# arl3 (ADP-ribosylation factor-like protein 3) in Xenopus laevis [Q8QHI3]

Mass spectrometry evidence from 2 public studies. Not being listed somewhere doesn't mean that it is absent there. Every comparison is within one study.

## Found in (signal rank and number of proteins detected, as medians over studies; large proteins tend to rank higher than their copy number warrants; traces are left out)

* oocytes [no. 580 of 5100 (1 study)]

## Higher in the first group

* dexamethasone (48 h) vs not induced — Xenopus laevis A6-MCI kidney epithelial cells (inducible Multicilin) — 2.6x (n=3)
* dexamethasone (72 h) vs not induced — Xenopus laevis A6-MCI kidney epithelial cells (inducible Multicilin) — 4x (n=3)